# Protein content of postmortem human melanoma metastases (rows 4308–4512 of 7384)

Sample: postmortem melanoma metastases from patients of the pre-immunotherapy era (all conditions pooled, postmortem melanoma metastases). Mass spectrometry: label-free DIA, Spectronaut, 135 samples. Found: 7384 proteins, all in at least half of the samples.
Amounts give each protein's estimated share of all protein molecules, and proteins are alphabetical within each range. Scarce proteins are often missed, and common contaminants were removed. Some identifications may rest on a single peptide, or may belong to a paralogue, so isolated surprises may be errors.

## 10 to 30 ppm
- AARSD1
- ABCB8
- ABCD1
- ABRAXAS2
- ACOT8
- ADNP
- AFM
- AIFM2
- AKR1C3
- AKT2
- ALKBH5
- AOX1
- APLF
- ARFGEF2
- ARHGAP4
- ARSB
- ASH2L
- ASMTL
- ATPAF1
- ATRIP
- BAIAP2L1
- BCL2L1
- C1orf198
- CAND2
- CASKIN2
- CCDC93
- CDC73
- CDH2
- CDK7
- CDYL
- CFAP410
- CFDP1
- CHTF18
- CIAO2B
- CLASP1
- CNOT2
- COA7
- COG2
- COG6
- CTNNAL1
- CTNNBIP1
- CTTNBP2NL
- CUL2
- CYLD
- DHODH
- DIP2B
- DIP2C
- DLG1
- DMTN
- DPYS
- EEFSEC
- EFR3A
- EHHADH
- ELOVL5
- ELP2
- EMC3
- EPHX2
- EPS8
- ERAP2
- FBLN2
- FCGR1A
- FCN3
- FHIP2A
- FHIT
- FLYWCH2
- FNBP1L
- GBP3
- GCLC
- GFAP
- GGA2
- GGCX
- GGPS1
- GOLGB1
- GON7
- GPAT3
- GRIP1
- GTF2B
- HARS2
- HDDC2
- HIF1AN
- HLCS
- HMGCS2
- HS2ST1
- HSPA14
- IFIT1
- IFIT2
- IGHV3-73
- IGKV1-17
- IKBKG
- INTS13
- INTS8
- IPO8
- IRF2BP1
- IRF2BP2
- ITCH
- LDAH
- LDLRAP1
- LEO1
- LGALS8
- LLPH
- LMO7
- LRRC8A
- MAIP1
- MAK16
- MAP2K4
- MAP2K6
- MDN1
- MEAF6
- MED20
- METTL1
- MFAP1
- MIA3
- MINDY1
- MMAB
- MOB2
- MORF4L1
- MRC2
- MRPL20
- MRPL21
- MRPS11
- MTR
- MTRES1
- MYO1E
- NADSYN1
- NEU1
- NFKB2
- NGLY1
- NIPSNAP3A
- NOL11
- NOL3
- NOL6
- NRDC
- OAS3
- OGFOD3
- PDF
- PDZD2
- PELO
- PHF3
- PITHD1
- PLXDC2
- PPP1R12C
- PPP2R5A
- PPP3CC
- PRMT3
- PSMG3
- PTGDS
- PTPN2
- PTPRJ
- PXDN
- RAB17
- RAB24
- RAP2C
- RBFOX2
- RBM5
- RETREG3
- RINT1
- RNF40
- SARDH
- SARS2
- SCAF4
- SCARB1
- SDE2
- SEC14L2
- SEPTIN5
- SETD3
- SGCE
- SIRT3
- SLC15A4
- SLC38A7
- SLC43A3
- SLC9A1
- SMC2
- SMYD3
- SPTBN2
- SSH3
- STARD3NL
- STRN
- TBC1D10B
- TGFB1I1
- THOC2
- TIMMDC1
- TJP2
- TMBIM1
- TMEM41B
- TMEM87A
- TRAPPC13
- TRAPPC4
- TRIM47
- TRIM56
- TSPAN31
- TSR2
- UACA
- UBE2Q1
- UBXN7
- UNG
- VPS37C
- WDR41
- WDR48
- XPO4
- XRCC1
- XYLB
- YTHDC1
- ZMYM4
- ZMYND8
- ZNF330